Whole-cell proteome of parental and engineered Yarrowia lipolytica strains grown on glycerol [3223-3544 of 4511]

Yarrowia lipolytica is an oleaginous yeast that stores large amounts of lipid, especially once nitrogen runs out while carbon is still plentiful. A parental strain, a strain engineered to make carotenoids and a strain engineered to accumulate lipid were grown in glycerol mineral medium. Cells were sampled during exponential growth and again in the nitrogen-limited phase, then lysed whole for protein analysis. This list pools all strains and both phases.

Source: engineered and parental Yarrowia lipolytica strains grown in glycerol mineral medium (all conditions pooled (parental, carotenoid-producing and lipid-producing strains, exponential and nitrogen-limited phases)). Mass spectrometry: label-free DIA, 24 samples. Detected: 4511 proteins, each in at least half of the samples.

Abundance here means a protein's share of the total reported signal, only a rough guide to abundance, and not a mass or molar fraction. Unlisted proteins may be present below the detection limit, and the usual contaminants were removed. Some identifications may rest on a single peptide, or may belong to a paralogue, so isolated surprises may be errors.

Synaptobrevin homolog YKT6 (B0I71DRAFT_26397): 21 ppm; Endonuclease/exonuclease/phosphatase (B0I71DRAFT_133958): 21 ppm; WD40-repeat-containing domain protein (B0I71DRAFT_131419): 21 ppm; GTP-binding protein (B0I71DRAFT_135248): 21 ppm; Arrestin C-terminal-like domain-containing protein (B0I71DRAFT_12671): 21 ppm; Small nuclear ribonucleoprotein Sm D1 (B0I71DRAFT_133158): 21 ppm; 5-hydroxyisourate hydrolase (B0I71DRAFT_127683): 21 ppm; Uncharacterized protein (YALI1_A16918g): 21 ppm; Uncharacterized protein (YALI1_B18265g): 21 ppm; POR1: 21 ppm; t-SNARE (B0I71DRAFT_20454): 21 ppm; Vta1 like-domain-containing protein (B0I71DRAFT_136932): 21 ppm; ferroxidase (B0I71DRAFT_126858): 21 ppm; Uncharacterized protein (B0I71DRAFT_24299): 21 ppm.
PEX16: 21 ppm; Meiotically up-regulated gene 65 protein (B0I71DRAFT_14808): 21 ppm; PQ loop repeat-domain-containing protein (B0I71DRAFT_126512): 21 ppm; Pyridoxamine 5'-phosphate oxidase-domain-containing protein (B0I71DRAFT_139515): 21 ppm; Uncharacterized protein (B0I71DRAFT_7622): 21 ppm; ATP-utilizing chromatin assembly and remodelling N-terminal-domain-containing protein (B0I71DRAFT_121081): 21 ppm; Adenylate kinase (YALI1_B01136g): 21 ppm; Inositol polyphosphate-related phosphatase domain-containing protein (YALI1_D25104g): 21 ppm; Fungal-specific transcription factor domain-domain-containing protein (B0I71DRAFT_154930): 21 ppm; G protein-coupled glucose receptor regulating Gpa2-domain-containing protein (B0I71DRAFT_137162): 21 ppm; Uncharacterized protein (B0I71DRAFT_139473): 21 ppm; RRM domain-containing protein (YALI1_E11309g): 21 ppm; Uncharacterized protein (B0I71DRAFT_136007): 21 ppm; ABC-2 type transporter-domain-containing protein (B0I71DRAFT_134807): 21 ppm.
Zinc-hook domain-containing protein (YALI1_D18555g): 20 ppm; Transcriptional adapter 2 (YALI0_F14443g): 20 ppm; Mitochondrial inner-membrane-bound regulator-domain-containing protein (B0I71DRAFT_129363): 20 ppm; E3 ubiquitin-protein ligase PEP5 (B0I71DRAFT_176395): 20 ppm; CFD1: 20 ppm; SCS2: 20 ppm; HAD-like domain-containing protein (B0I71DRAFT_135453): 20 ppm; Cytochrome P450 (B0I71DRAFT_126603): 20 ppm; C3H1-type domain-containing protein (B0I71DRAFT_130771): 20 ppm; Rec8 like protein-domain-containing protein (B0I71DRAFT_43370): 20 ppm; Tim17/Tim22/Tim23/Pmp24 family-domain-containing protein (B0I71DRAFT_129406): 20 ppm; Fungal-specific transcription factor domain-domain-containing protein (B0I71DRAFT_134548): 20 ppm; YALI0B12914p (YALI0_B12914g): 20 ppm; Exonuclease domain-containing protein (B0I71DRAFT_127535): 20 ppm.
YALI0E11165p (YALI0_E11165g): 20 ppm; Fe2OG dioxygenase domain-containing protein (B0I71DRAFT_136941): 20 ppm; Dak1 domain-domain-containing protein (B0I71DRAFT_167854): 20 ppm; Nucleoside phosphatase family-domain-containing protein (B0I71DRAFT_134693): 20 ppm; Major facilitator superfamily domain-containing protein (B0I71DRAFT_130289): 20 ppm; Fatty acid hydroxylase superfamily-domain-containing protein (B0I71DRAFT_128146): 20 ppm; Uncharacterized protein (B0I71DRAFT_136737): 20 ppm; Serine/threonine-protein phosphatase (B0I71DRAFT_126577): 20 ppm; Cupin-like domain-domain-containing protein (B0I71DRAFT_126983): 20 ppm; WD40-repeat-containing domain protein (B0I71DRAFT_131850): 20 ppm; GEM1: 20 ppm; Peptidase family S58-domain-containing protein (B0I71DRAFT_22724): 20 ppm; Structural maintenance of chromosomes protein (B0I71DRAFT_128781): 20 ppm; Glutathione S-transferase (B0I71DRAFT_134465): 20 ppm.
Kinase-like domain-containing protein (B0I71DRAFT_127918): 20 ppm; YALI0F17006p (YALI0_F17006g): 20 ppm; ER-golgi trafficking TRAPP I complex 85 kDa subunit-domain-containing protein (B0I71DRAFT_129067): 20 ppm; YALI0E16236p (YALI0_E16236g): 20 ppm; Transcription initiation factor TFIID subunit 8 (B0I71DRAFT_136858): 20 ppm; Glycoside hydrolase superfamily (B0I71DRAFT_127127): 20 ppm; ADI1: 20 ppm; 5-formyltetrahydrofolate cyclo-ligase (B0I71DRAFT_131142): 20 ppm; cysteine synthase (B0I71DRAFT_129217): 20 ppm; YALI0F28567p (YALI0_F28567g): 20 ppm; Aspartic peptidase domain-containing protein (B0I71DRAFT_46727): 20 ppm; Uncharacterized protein (B0I71DRAFT_135474): 20 ppm; Zinc dependent phospholipase C-domain-containing protein (B0I71DRAFT_127503): 20 ppm; Uncharacterized protein (B0I71DRAFT_127539): 20 ppm.
SWR1: 20 ppm; Acyl-CoA N-acyltransferase (B0I71DRAFT_82361): 20 ppm; Transcription initiation factor TFIID subunit 2 (B0I71DRAFT_132289): 20 ppm; Xylulose kinase (B0I71DRAFT_136748): 20 ppm; Homeobox domain-containing protein (B0I71DRAFT_119664): 20 ppm; Uncharacterized protein (B0I71DRAFT_133975): 20 ppm; Lariat debranching enzyme, C-terminal domain-domain-containing protein (B0I71DRAFT_126695): 19 ppm; RRI1: 19 ppm; EF-hand domain-containing protein (B0I71DRAFT_136003): 19 ppm; Peroxin-14 (B0I71DRAFT_136524): 19 ppm; Pep3/Vps18/deep orange family-domain-containing protein (B0I71DRAFT_128063): 19 ppm; Uncharacterized protein (YALI1_F30593g): 19 ppm; Condensin complex subunit 2 (YALI0_B03476g): 19 ppm; Mu homology domain-containing protein (B0I71DRAFT_128245): 19 ppm.
O-acyltransferase (B0I71DRAFT_134187): 19 ppm; AP-2 complex subunit alpha (B0I71DRAFT_97919): 19 ppm; M-phase phosphoprotein 6 (B0I71DRAFT_136364): 19 ppm; RRD1: 19 ppm; Formamidopyrimidine-DNA glycosylase N-terminal domain-domain-containing protein (B0I71DRAFT_127255): 19 ppm; BHLH domain-containing protein (B0I71DRAFT_130657): 19 ppm; Uncharacterized protein (B0I71DRAFT_130096): 19 ppm; Protein YIP (B0I71DRAFT_135513): 19 ppm; Something about silencing, SAS, complex subunit 4-domain-containing protein (B0I71DRAFT_129578): 19 ppm; Extradiol ring-cleavage dioxygenase, class III enzyme, subunit B (B0I71DRAFT_133995): 19 ppm; Uncharacterized protein (B0I71DRAFT_126211): 19 ppm; Histidine phosphatase superfamily (B0I71DRAFT_32790): 19 ppm; Dynein heavy chain, cytoplasmic (B0I71DRAFT_102111): 19 ppm; Putative methyltransferase-domain-containing protein (B0I71DRAFT_135377): 19 ppm.
Uncharacterized protein (B0I71DRAFT_129154): 19 ppm; Ubiquinol-cytochrome C reductase hinge domain-containing protein (B0I71DRAFT_173245): 19 ppm; ATG7: 19 ppm; O-acyltransferase (B0I71DRAFT_37158): 19 ppm; mRNA-decapping enzyme subunit 1 (B0I71DRAFT_134112): 19 ppm; Growth regulation protein (B0I71DRAFT_165715): 19 ppm; Uncharacterized protein (B0I71DRAFT_126409): 19 ppm; Pre-mRNA splicing factor PRP21 like protein-domain-containing protein (B0I71DRAFT_126657): 19 ppm; Ribosomal RNA-processing protein 41 (B0I71DRAFT_136335): 19 ppm; DNA-directed RNA polymerase (B0I71DRAFT_128980): 19 ppm; Uncharacterized protein (B0I71DRAFT_129754): 19 ppm; Topoisomerase I damage affected protein 11 (B0I71DRAFT_47474): 19 ppm; Kinase (B0I71DRAFT_127118): 19 ppm; EGF-like domain-containing protein (B0I71DRAFT_126862): 19 ppm.
Malate synthase (B0I71DRAFT_130560): 19 ppm; Pre-mRNA-splicing factor SPF27 (B0I71DRAFT_17533): 19 ppm; Replication factor A protein 3 (B0I71DRAFT_126711): 19 ppm; DNA repair protein RAD51 homolog (B0I71DRAFT_135497): 19 ppm; Uncharacterized protein (B0I71DRAFT_16239): 19 ppm; Uncharacterized protein (B0I71DRAFT_28487): 19 ppm; Uncharacterized protein (B0I71DRAFT_137052): 19 ppm; ML-like domain-containing protein (B0I71DRAFT_95519): 19 ppm; Biotin-protein ligase (B0I71DRAFT_127864): 19 ppm; YALI0F06072p (YALI0_F06072g): 19 ppm; Uncharacterized protein (B0I71DRAFT_153212): 19 ppm; 60S acidic ribosomal protein P1 (B0I71DRAFT_126645): 19 ppm; YALI0B22220p (YALI0_B22220g): 19 ppm; UTR4: 19 ppm.
Rab-GTPase-TBC domain-domain-containing protein (B0I71DRAFT_130744): 19 ppm; prephenate dehydratase (B0I71DRAFT_133714): 19 ppm; Transmembrane amino acid transporter protein-domain-containing protein (B0I71DRAFT_126784): 19 ppm; Uncharacterized protein (B0I71DRAFT_128918): 19 ppm; tRNA-splicing endonuclease subunit Sen34 (B0I71DRAFT_128911): 19 ppm; YALI0C17039p (YALI0_C17039g): 19 ppm; GTP-binding protein TrmE N-terminus-domain-containing protein (B0I71DRAFT_133798): 19 ppm; Cytochrome c oxidase assembly protein CtaG/Cox11-domain-containing protein (B0I71DRAFT_130006): 18 ppm; Copper transport protein (B0I71DRAFT_86613): 18 ppm; Uncharacterized protein (B0I71DRAFT_134800): 18 ppm; Coatomer subunit zeta (B0I71DRAFT_130870): 18 ppm; CWC27: 18 ppm; Letm1 RBD domain-containing protein (B0I71DRAFT_132510): 18 ppm; GIT Spa2 homology (SHD) domain-containing protein (YALI1_F22241g): 18 ppm.
HotDog domain-containing protein (B0I71DRAFT_132822): 18 ppm; Mannose-P-dolichol utilization defect 1 protein homolog (B0I71DRAFT_151919): 18 ppm; COX16: 18 ppm; S-adenosyl-L-methionine-dependent methyltransferase (B0I71DRAFT_133098): 18 ppm; OTU domain-containing protein (B0I71DRAFT_134679): 18 ppm; Nuclear rim protein 1 (B0I71DRAFT_133538): 18 ppm; RING-type domain-containing protein (B0I71DRAFT_126192): 18 ppm; Splicing factor Cactin (B0I71DRAFT_127021): 18 ppm; EAF1: 18 ppm; Histone deacetylase (B0I71DRAFT_9055): 18 ppm; Mannosyltransferase (B0I71DRAFT_132112): 18 ppm; Kinase-like domain-containing protein (B0I71DRAFT_134383): 18 ppm; UEV domain-domain-containing protein (YALI1_F25671g): 18 ppm; Origin recognition complex subunit 4 (B0I71DRAFT_166419): 18 ppm.
Uncharacterized protein (B0I71DRAFT_129185): 18 ppm; SART-1 protein (B0I71DRAFT_127077): 18 ppm; Wbp11/ELF5/Saf1 N-terminal domain-containing protein (B0I71DRAFT_131791): 18 ppm; non-specific serine/threonine protein kinase (YALI0_E33774g): 18 ppm; PEX17: 18 ppm; CWC21: 18 ppm; Uncharacterized protein (B0I71DRAFT_131674): 18 ppm; Uncharacterized protein (YALI1_B30066g): 18 ppm; Uncharacterized protein (B0I71DRAFT_134708): 18 ppm; SH3 domain-containing protein (B0I71DRAFT_133468): 18 ppm; Spt20 family-domain-containing protein (B0I71DRAFT_134885): 18 ppm; Armadillo-type protein (B0I71DRAFT_126679): 18 ppm; Acetyltransferase component of pyruvate dehydrogenase complex (B0I71DRAFT_148331): 18 ppm; Serine/threonine-protein phosphatase (B0I71DRAFT_136382): 18 ppm.
YALI0B15246p (YALI0_B15246g): 18 ppm; Uncharacterized protein (B0I71DRAFT_130816): 18 ppm; Uncharacterized protein (B0I71DRAFT_134668): 18 ppm; FAD dependent oxidoreductase domain-containing protein (B0I71DRAFT_102205): 18 ppm; Ribonucleases P/MRP protein subunit POP1-domain-containing protein (B0I71DRAFT_119012): 18 ppm; Deoxycytidylate deaminase (B0I71DRAFT_133751): 18 ppm; NAR1: 18 ppm; TIM22: 18 ppm; YALI0F04906p (YALI0_F04906g): 18 ppm; tRNA(Ile)-lysidine synthetase (B0I71DRAFT_44521): 18 ppm; DNA repair protein RAD14 (YALI0_B01474g): 18 ppm; Acyl-CoA N-acyltransferase (B0I71DRAFT_131773): 18 ppm; Ubiquitin-like protease family profile domain-containing protein (B0I71DRAFT_127776): 18 ppm; Major facilitator superfamily domain-containing protein (B0I71DRAFT_4326): 18 ppm.
Uncharacterized protein (B0I71DRAFT_159664): 18 ppm; MINDY deubiquitinase domain-containing protein (B0I71DRAFT_34141): 18 ppm; Zn(2)-C6 fungal-type domain-containing protein (B0I71DRAFT_126413): 18 ppm; Cyclophilin-like domain-containing protein (B0I71DRAFT_126305): 18 ppm; Queuosine 5'-phosphate N-glycosylase/hydrolase (YALI1_A16466g): 17 ppm; PRP5: 17 ppm; ISU1: 17 ppm; rRNA methyltransferase 2, mitochondrial (B0I71DRAFT_134845): 17 ppm; Nuclear pore complex assembly-domain-containing protein (B0I71DRAFT_131053): 17 ppm; Histone-fold-containing protein (B0I71DRAFT_129759): 17 ppm; HotDog domain-containing protein (B0I71DRAFT_131116): 17 ppm; WW domain-containing protein (B0I71DRAFT_134711): 17 ppm; Surface antigen-domain-containing protein (B0I71DRAFT_134023): 17 ppm; Nitrogen permease regulator 3 (B0I71DRAFT_127019): 17 ppm.
VTC domain-domain-containing protein (B0I71DRAFT_136540): 17 ppm; ML-like domain-containing protein (B0I71DRAFT_127767): 17 ppm; Uncharacterized protein (B0I71DRAFT_126812): 17 ppm; Ribosomal protein S5 domain 2-type protein (B0I71DRAFT_132772): 17 ppm; RNA helicase (B0I71DRAFT_127104): 17 ppm; Uncharacterized protein (B0I71DRAFT_126135): 17 ppm; Pre-rRNA-processing protein (B0I71DRAFT_135257): 17 ppm; TPC1: 17 ppm; Uncharacterized protein (B0I71DRAFT_127878): 17 ppm; Sulfhydryl oxidase (B0I71DRAFT_133759): 17 ppm; Serine/threonine-protein kinase RAD53 (B0I71DRAFT_128893): 17 ppm; Origin recognition complex subunit 1 (B0I71DRAFT_123271): 17 ppm; Mannan endo-1,6-alpha-mannosidase (YALI1_D03091g): 17 ppm; Divergent CRAL/TRIO domain-domain-containing protein (B0I71DRAFT_130270): 17 ppm.
YALI0E24629p (YALI0_E24629g): 17 ppm; HIT-type domain-containing protein (B0I71DRAFT_127230): 17 ppm; ATG27: 17 ppm; Protein kinase domain-containing protein (YALI1_E21053g): 17 ppm; Uncharacterized protein (B0I71DRAFT_134083): 17 ppm; YALI0B00462p (YALI0_B00462g): 17 ppm; Uncharacterized protein (B0I71DRAFT_136487): 17 ppm; Amino acid permease-domain-containing protein (B0I71DRAFT_171481): 17 ppm; Zinc finger PHD-type domain-containing protein (B0I71DRAFT_129517): 17 ppm; Kinase-like domain-containing protein (B0I71DRAFT_133533): 17 ppm; Response regulatory domain-containing protein (B0I71DRAFT_134745): 17 ppm; Uncharacterized protein (YALI1_F17066g): 17 ppm; FIS1: 17 ppm; Tafazzin family protein (B0I71DRAFT_137073): 17 ppm.
Rho GTPase activation protein (B0I71DRAFT_22177): 17 ppm; MON1: 17 ppm; CWP1: 17 ppm; PLC-like phosphodiesterase (B0I71DRAFT_127212): 17 ppm; DUF2407 C-terminal domain-domain-containing protein (B0I71DRAFT_127226): 17 ppm; BSD domain-containing protein (B0I71DRAFT_130765): 17 ppm; YALI0D22418p (YALI0_D22418g): 17 ppm; Restriction of telomere capping protein 1 (B0I71DRAFT_134413): 17 ppm; CWC15: 17 ppm; YALI0F18216p (YALI0_F18216g): 17 ppm; Cysteine alpha-hairpin motif superfamily (B0I71DRAFT_136938): 17 ppm; Peptidase S54 rhomboid domain-containing protein (B0I71DRAFT_134431): 17 ppm; Indoleamine 2,3-dioxygenase (B0I71DRAFT_135954): 17 ppm; Mis12-Mtw1 protein family-domain-containing protein (B0I71DRAFT_130672): 17 ppm.
Mu homology domain-containing protein (B0I71DRAFT_24388): 17 ppm; Beta-lactamase/transpeptidase-like protein (B0I71DRAFT_137062): 17 ppm; Gag1-like clamp domain-containing protein (B0I71DRAFT_127131): 17 ppm; CWC24: 17 ppm; non-specific serine/threonine protein kinase (B0I71DRAFT_128651): 16 ppm; Dynactin subunit 4 (YALI0_F01881g): 16 ppm; Trafficking protein particle complex subunit 10 (B0I71DRAFT_131734): 16 ppm; Very-long-chain (3R)-3-hydroxyacyl-CoA dehydratase (B0I71DRAFT_128444): 16 ppm; VTS1: 16 ppm; Uncharacterized protein (B0I71DRAFT_5536): 16 ppm; RING-type domain-containing protein (B0I71DRAFT_134524): 16 ppm; HTH araC/xylS-type domain-containing protein (YALI1_F24564g): 16 ppm; U1 small nuclear ribonucleoprotein component SNU71 (B0I71DRAFT_133686): 16 ppm; Major facilitator superfamily domain-containing protein (B0I71DRAFT_704): 16 ppm.
BRCT domain-containing protein (B0I71DRAFT_127527): 16 ppm; RNA polymerase I-specific transcription initiation factor RRN3 (B0I71DRAFT_164190): 16 ppm; Regulator of free ubiquitin chains 1 (B0I71DRAFT_132832): 16 ppm; ATG22: 16 ppm; PH domain-containing protein (B0I71DRAFT_43086): 16 ppm; Kelch repeat protein (B0I71DRAFT_7854): 16 ppm; t-SNARE affecting a late Golgi compartment protein 1 (B0I71DRAFT_28488): 16 ppm; RRM domain-containing protein (B0I71DRAFT_90509): 16 ppm; Alpha/Beta hydrolase protein (B0I71DRAFT_133750): 16 ppm; ADP-ribosylation factor family-domain-containing protein (B0I71DRAFT_36732): 16 ppm; Uncharacterized protein (B0I71DRAFT_137036): 16 ppm; Uncharacterized protein (B0I71DRAFT_135683): 16 ppm; HAD-like domain-containing protein (B0I71DRAFT_39975): 16 ppm; Uncharacterized protein (B0I71DRAFT_98665): 16 ppm.
Uncharacterized protein (B0I71DRAFT_131824): 16 ppm; WD40-repeat-containing domain protein (B0I71DRAFT_132313): 16 ppm; Alpha/Beta hydrolase protein (B0I71DRAFT_127714): 16 ppm; tRNA(adenine(34)) deaminase (B0I71DRAFT_137946): 16 ppm; DUF4110 domain-containing protein (B0I71DRAFT_136223): 16 ppm; Histone-fold-containing protein (B0I71DRAFT_94669): 16 ppm; Uncharacterized protein (B0I71DRAFT_172967): 16 ppm; INO80 complex subunit Ies4-domain-containing protein (B0I71DRAFT_155782): 16 ppm; VWFA domain-containing protein (B0I71DRAFT_137210): 16 ppm; Vacuolar protein sorting-associated protein 41 (B0I71DRAFT_131622): 16 ppm; Trafficking protein particle complex subunit (B0I71DRAFT_131708): 16 ppm; FAD-binding FR-type domain-containing protein (B0I71DRAFT_131918): 16 ppm; Uncharacterized protein (B0I71DRAFT_13540): 16 ppm; Putative methyltransferase-domain-containing protein (B0I71DRAFT_94970): 16 ppm.
Tyrosine phosphatase family-domain-containing protein (B0I71DRAFT_130232): 16 ppm; Peptidase family M48-domain-containing protein (B0I71DRAFT_130418): 16 ppm; AP complex subunit sigma (B0I71DRAFT_132056): 16 ppm; ROX3: 16 ppm; RING-type E3 ubiquitin transferase (B0I71DRAFT_128785): 16 ppm; Metallo-dependent phosphatase-like protein (B0I71DRAFT_132164): 16 ppm; SLU7: 16 ppm; Mtf2-like C-terminal domain-containing protein (YALI1_D23688g): 16 ppm; DNA polymerase alpha/epsilon subunit B-domain-containing protein (B0I71DRAFT_127960): 16 ppm; Aspartic peptidase domain-containing protein (B0I71DRAFT_136378): 16 ppm; PPE1: 16 ppm; YALI0E26257p (YALI0_E26257g): 16 ppm; Insulin-induced protein-domain-containing protein (B0I71DRAFT_132021): 16 ppm; Myb-like domain-containing protein (B0I71DRAFT_93692): 16 ppm.
Dolichyl-phosphate-mannose--protein mannosyltransferase (B0I71DRAFT_135308): 16 ppm; Galactosyl transferase GMA12/MNN10 family-domain-containing protein (B0I71DRAFT_157675): 16 ppm; Cleft lip and palate transmembrane protein 1-domain-containing protein (B0I71DRAFT_137258): 16 ppm; Kinase (B0I71DRAFT_126579): 16 ppm; Uncharacterized protein (B0I71DRAFT_131441): 16 ppm; BZIP domain-containing protein (B0I71DRAFT_136201): 16 ppm; Pre-mRNA-processing factor 17 (B0I71DRAFT_96108): 16 ppm; DRE2: 16 ppm; Dystroglycan-type cadherin-like domain-containing protein (B0I71DRAFT_127977): 16 ppm; Ubiquitin-conjugating enzyme/RWD-like protein (B0I71DRAFT_135454): 15 ppm; Dol-P-Man:Man(5)GlcNAc(2)-PP-Dol alpha-1,3-mannosyltransferase (B0I71DRAFT_18552): 15 ppm; Uncharacterized protein (B0I71DRAFT_126769): 15 ppm; Alpha/beta hydrolase domain-containing protein (B0I71DRAFT_129623): 15 ppm; Alpha/Beta hydrolase protein (B0I71DRAFT_130249): 15 ppm.
Taurine catabolism dioxygenase TauD, TfdA family-domain-containing protein (B0I71DRAFT_41243): 15 ppm; MMM1-1: 15 ppm; Major facilitator superfamily domain-containing protein (B0I71DRAFT_12267): 15 ppm; Nucleoporin NSP1 (B0I71DRAFT_101751): 15 ppm; [Histone H3]-trimethyl-L-lysine(4) demethylase (B0I71DRAFT_9890): 15 ppm; tRNA(His) guanylyltransferase (B0I71DRAFT_170074): 15 ppm; Ubiquitin-60S ribosomal protein L40 fusion protein (B0I71DRAFT_127166): 15 ppm; NFACT RNA-binding domain-containing protein (YALI1_E19883g): 15 ppm; YALI0F05896p (YALI0_F05896g): 15 ppm; CCHC-type domain-containing protein (B0I71DRAFT_129193): 15 ppm; ATP-NAD kinase-like domain-containing protein (B0I71DRAFT_128963): 15 ppm; Uncharacterized protein (B0I71DRAFT_135135): 15 ppm; Uncharacterized protein (B0I71DRAFT_127184): 15 ppm; NDE1: 15 ppm.